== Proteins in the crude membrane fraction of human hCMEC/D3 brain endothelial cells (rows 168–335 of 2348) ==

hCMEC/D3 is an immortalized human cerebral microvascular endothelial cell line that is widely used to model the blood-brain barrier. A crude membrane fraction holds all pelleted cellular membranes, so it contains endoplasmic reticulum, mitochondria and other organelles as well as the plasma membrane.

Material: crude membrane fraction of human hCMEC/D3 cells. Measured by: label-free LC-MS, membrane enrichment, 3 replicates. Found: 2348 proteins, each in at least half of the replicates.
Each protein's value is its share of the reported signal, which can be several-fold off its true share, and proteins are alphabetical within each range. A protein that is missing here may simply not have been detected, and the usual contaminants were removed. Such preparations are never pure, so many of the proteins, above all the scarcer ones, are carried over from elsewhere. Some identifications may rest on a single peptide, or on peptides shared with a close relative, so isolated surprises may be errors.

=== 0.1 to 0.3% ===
gene	annotated in
ACTN1	cytoplasm and cytoskeleton
APMAP	membrane
ATP1B3	apical cell membrane and basolateral cell membrane
ATP6V1A	cytoplasm and cytosol
CD44	cell membrane and cell projection
CD59	cell membrane and secreted
CORO1C	cell membrane and cell projection
DLST	mitochondrion and nucleus
EDIL3	secreted
GNB1	
H4C1	nucleus and chromosome
HSP90AB1	cytoplasm and melanosome
KRT7	cytoplasm
LDHB	cytoplasm and mitochondrion
LGALS3	cytoplasm and nucleus
LONP1	mitochondrion
MT-CO2	mitochondrion
NCEH1	cell membrane and microsome
NOMO3	endoplasmic reticulum
PGRMC2	membrane and nucleus
RACK1	cell membrane and cytoplasm
RPL13A	cytoplasm
RPLP1	
RPSA	cell membrane and cytoplasm
S100A6	nucleus and cytoplasm
TMEM43	endoplasmic reticulum and nucleus
TXNDC5	endoplasmic reticulum
XRCC6	nucleus and chromosome
YWHAZ	cytoplasm and melanosome

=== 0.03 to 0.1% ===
gene	annotated in
ACAT1	mitochondrion
ACOT9	mitochondrion
ACSL3	mitochondrion and peroxisome
ACTG1	cytoplasm and cytoskeleton
AIFM1	mitochondrion and cytoplasm
AKR1B1	cytoplasm
ALDH18A1	mitochondrion
ANXA11	cytoplasm and melanosome
AP2B1	cell membrane and membrane
ASPH	endoplasmic reticulum and sarcoplasmic reticulum membrane
ATAD3A	mitochondrion
ATP2B1	cell membrane and basolateral cell membrane
ATP5PB	mitochondrion
ATP5PD	mitochondrion
ATP6V0A1	cytoplasmic vesicle and clathrin-coated vesicle membrane
ATP6V0D1	membrane and lysosome
ATP6V1B2	apical cell membrane and melanosome
CCT2	cytoplasm
CCT3	cytoplasm
CCT4	cytoplasm and melanosome
CCT8	cytoplasm and cytoskeleton
CD47	cell membrane
CD63	cell membrane and lysosome
CD82	cell membrane and cytoplasmic vesicle
CDC42	cell membrane and cytoplasm
COMT	cytoplasm and cell membrane
COPA	cytoplasm and Golgi
COX6B1	mitochondrion
COX7A2	mitochondrion
CTNNB1	cytoplasm and nucleus
CYB5B	mitochondrion
DAD1	endoplasmic reticulum
DLD	mitochondrion and nucleus
DNAJC13	early endosome and early endosome membrane
DYNC1H1	cytoplasm and cytoskeleton
DYSF	cell membrane and sarcolemma
ECHS1	mitochondrion
ECI2	mitochondrion and peroxisome
EHD2	cell membrane and membrane
EIF5A	cytoplasm and nucleus
EMC1	endoplasmic reticulum
EPB41L3	cytoplasm and cytoskeleton
EPHA2	cell membrane and cell projection
ETFA	mitochondrion
ETFB	mitochondrion
FH	mitochondrion and cytoplasm
FLNC	cytoplasm and membrane
FN1	secreted and extracellular space
GLG1	Golgi and cytoplasm
GNAS	cell membrane and apical cell membrane
GNB2	cytoplasm and perinuclear region
GNG12	cell membrane
H2AC1	nucleus and chromosome
HACD3	endoplasmic reticulum
HNRNPK	cytoplasm and nucleus
HNRNPM	nucleus and nucleolus
HPCAL1	membrane
HSDL2	peroxisome and mitochondrion
HSPA1B	cytoplasm and cytoskeleton
IARS2	mitochondrion
IFITM3	cell membrane and late endosome membrane
IKBIP	endoplasmic reticulum
ILVBL	endoplasmic reticulum
ITGA2	membrane
ITGAV	cell membrane and cell junction
KRT18	nucleus and cytoplasm
KTN1	endoplasmic reticulum
LACTB	mitochondrion
LAMB1	secreted and extracellular space
LAMP2	lysosome and endosome membrane
LAMTOR1	lysosome and late endosome membrane
LRP1	cell membrane and membrane
MANF	secreted and endoplasmic reticulum
MGST1	endoplasmic reticulum and mitochondrion
MGST3	mitochondrion
NAPA	cell membrane
NDUFS1	mitochondrion
NDUFS3	mitochondrion
NPC1	late endosome membrane and lysosome
NRP1	secreted and mitochondrion
OCIAD2	endosome and mitochondrion
PA2G4	cytoplasm and nucleus
PDHA1	mitochondrion
PDHB	mitochondrion
PGK1	cytoplasm and cytosol
PITRM1	mitochondrion
PLOD2	rough endoplasmic reticulum membrane
PLXNB2	cell membrane
PRDX1	cytoplasm and melanosome
PRDX4	cytoplasm and endoplasmic reticulum
PTBP1	nucleus
RAC1	cell membrane and melanosome
RPL10A	cytoplasm
RPL13	cytoplasm
RPL14	cytoplasm
RPL15	cytoplasm
RPL18	cytoplasm and cytosol
RPL22	cytoplasm
RPL27	cytoplasm and cytosol
RPL27A	cytoplasm
RPL30	cytoplasm
RPL8	cytoplasm
RPL9	cytoplasm
RPS13	cytoplasm and nucleus
RPS16	cytoplasm and nucleus
RPS18	cytoplasm
RPS3	cytoplasm and nucleus
RPS4X	cytoplasm and nucleus
RPS8	cytoplasm and membrane
RRBP1	endoplasmic reticulum
SCP2	peroxisome and cytoplasm
SDHA	mitochondrion
SEC61A1	endoplasmic reticulum
SFXN3	mitochondrion
SLC16A3	cell membrane and basolateral cell membrane
SLC25A11	mitochondrion
SLC25A13	mitochondrion
SLC25A6	mitochondrion and membrane
SLC2A1	cell membrane and melanosome
SQSTM1	cytoplasmic vesicle and autophagosome
SRPRB	endoplasmic reticulum
SSR1	endoplasmic reticulum
SSR4	endoplasmic reticulum
STOML2	cell membrane and mitochondrion
STX7	early endosome membrane
SURF4	endoplasmic reticulum and Golgi
TAGLN2	
TAPBP	endoplasmic reticulum
TMED10	endoplasmic reticulum and Golgi
TMEM109	nucleus and endoplasmic reticulum
TMX1	endoplasmic reticulum and mitochondrion
TMX3	endoplasmic reticulum
UGGT1	endoplasmic reticulum
UQCRC1	mitochondrion
UQCRC2	mitochondrion
UTRN	postsynaptic cell membrane and cytoplasm
VAPA	endoplasmic reticulum and cell membrane
XRCC5	nucleus and nucleolus
YWHAE	nucleus and cytoplasm